GPRIN1 (G protein regulated inducer of neurite outgrowth 1), Macaca fascicularis [A0A7N9CDG8]

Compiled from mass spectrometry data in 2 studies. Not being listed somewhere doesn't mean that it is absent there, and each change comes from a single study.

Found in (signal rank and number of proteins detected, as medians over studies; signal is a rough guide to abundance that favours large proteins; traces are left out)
• cerebral cortex | rank 990 of 5300 (1 study)
• spinal cord | rank 2600 of 5200 (1 study)

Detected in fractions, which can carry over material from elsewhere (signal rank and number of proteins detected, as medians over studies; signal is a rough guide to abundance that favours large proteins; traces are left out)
• cerebral cortex, synaptosomes | rank 780 of 7900 (1 study)